Title: Rv1501 (Uncharacterized protein Rv1501) in Mycobacterium tuberculosis

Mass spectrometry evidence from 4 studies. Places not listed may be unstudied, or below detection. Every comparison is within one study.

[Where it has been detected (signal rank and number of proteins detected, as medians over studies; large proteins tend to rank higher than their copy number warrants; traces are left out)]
• cultured cells	rank 1400 of 2300 (4 studies, 1200 to 1700)

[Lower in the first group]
• corramycin (0.125x MIC, 5 d) vs DMSO, in Mycobacterium tuberculosis H37Ra cells grown in 7H9 medium with OADC: 1.6-fold (n=4)
• acid stress pH 4.5 vs pH 6.5, in cell lysate of Mycobacterium tuberculosis clinical isolate S169 cultures: 2-fold (n=3)